PTER, N-acetyltaurine hydrolase in Felis catus

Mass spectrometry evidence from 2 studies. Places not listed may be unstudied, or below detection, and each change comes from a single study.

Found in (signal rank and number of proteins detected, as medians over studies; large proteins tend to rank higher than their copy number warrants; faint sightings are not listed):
- renal cortex	no. 530 of 2600 (1 study)
- skeletal muscle	no. 700 of 2100 (1 study)
- renal medulla	no. 1000 of 2400 (1 study)